Homo sapiens EMID1 (EMI domain-containing protein 1)

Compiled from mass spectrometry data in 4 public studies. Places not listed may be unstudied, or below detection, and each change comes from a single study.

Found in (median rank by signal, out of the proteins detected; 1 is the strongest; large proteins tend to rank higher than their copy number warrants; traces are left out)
- kidney organoids | #1700 of 3500 (1 study)
- midbrain organoids | #2700 of 6300 (1 study)
- adrenal gland | #3900 of 6300 (1 study)

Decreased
- term vs second trimester gestation — extracellular vesicles isolated from human amniotic fluid — 4.8-fold (n=6)